== Rattus norvegicus Josephin-2 (Josd2) ==

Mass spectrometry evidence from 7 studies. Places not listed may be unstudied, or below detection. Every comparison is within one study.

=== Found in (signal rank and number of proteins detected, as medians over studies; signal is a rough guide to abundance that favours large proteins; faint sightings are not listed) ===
  trigeminal ganglion [#1300 of 4800 (1 study)]
  cerebellar white matter [#2000 of 4900 (1 study)]
  cerebral cortex [#1800 of 3900 (1 study)]
  spinal cord [#3800 of 6700 (2 studies, 3100 to 4400)]

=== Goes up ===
  1 day of differentiation vs undifferentiated myoblasts, in membrane-enriched fraction of rat L6 myoblast cell line differentiated into myotubes: 1.6x (n=3)
  3 days of differentiation vs undifferentiated myoblasts, in membrane-enriched fraction of rat L6 myoblast cell line differentiated into myotubes: 1.4x (n=3)
  7-day myotubes vs undifferentiated myoblasts, in membrane-enriched fraction of rat L6 myoblast cell line differentiated into myotubes: 1.5x (n=3)

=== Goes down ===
  NHE6 knockout vs wild type, in hippocampus of 8.5-month-old male rats: 1.6x (n=7)